## Oryctolagus cuniculus ANXA5 (Annexin)

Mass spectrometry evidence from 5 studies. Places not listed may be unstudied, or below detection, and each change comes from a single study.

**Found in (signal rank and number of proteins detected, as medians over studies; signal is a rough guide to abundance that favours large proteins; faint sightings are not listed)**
seminal plasma — no. 1 of 460 (1 study)
heart left ventricle — no. 250 of 4300 (1 study)
liver — no. 320 of 800 (2 studies, 300 to 340)

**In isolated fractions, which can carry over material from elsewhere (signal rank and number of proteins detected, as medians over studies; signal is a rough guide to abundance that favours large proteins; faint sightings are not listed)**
sperm, membranes — no. 1 of 680 (1 study)
brain, extracellular vesicles — no. 460 of 1600 (1 study)